## Proteins co-purifying with virion-delivered phage phiKZ gp93 in infected Pseudomonas aeruginosa PAO1

Jumbo phage phiKZ injects several proteins into Pseudomonas aeruginosa along with its genome, including a virion RNA polymerase and other internal virion proteins, before it builds a protein-based phage nucleus. Here the injected protein gp93 carried a FLAG tag because the infecting virions were packaged with it. Bacteria were lysed 15 minutes after infection and the tagged protein was pulled down with anti-FLAG beads. The comparison is against anti-FLAG pull-downs of mNeonGreen-FLAG expressed from a plasmid in infected cells.

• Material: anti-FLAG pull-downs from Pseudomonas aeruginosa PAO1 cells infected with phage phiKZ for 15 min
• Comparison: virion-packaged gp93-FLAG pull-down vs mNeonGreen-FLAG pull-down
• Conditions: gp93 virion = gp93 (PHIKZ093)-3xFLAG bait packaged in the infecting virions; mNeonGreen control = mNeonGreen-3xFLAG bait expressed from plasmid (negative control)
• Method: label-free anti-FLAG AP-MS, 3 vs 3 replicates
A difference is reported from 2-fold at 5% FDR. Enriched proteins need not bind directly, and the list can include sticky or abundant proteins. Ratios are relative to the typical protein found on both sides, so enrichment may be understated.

Of 148 proteins compared, 7 were enriched.

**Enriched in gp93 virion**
GDP-polyphosphate phosphotransferase (ppk2): 3.7x, 3/3 agree.

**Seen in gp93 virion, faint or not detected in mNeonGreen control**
PHIKZ280 (Q8SCN2): 3/3 replicates; PHIKZ189 (Q8SCX3): 3/3 replicates; PHIKZ216 (Q8SCU6): 3/3 replicates; PHIKZ092 (Q8SD70): 3/3 replicates; PHIKZ174 (Q8SCY8): 3/3 replicates; PHIKZ097 (Q8SD65): 3/3 replicates.

Nearly all enriched proteins are phiKZ gene products, which fits gp93 entering the cell together with other injected virion proteins. One host protein, the polyphosphate kinase Ppk2, is also enriched. The control cells carried an arabinose-induced plasmid and the bait cells did not, and the tagged bait itself does not stand out from the control.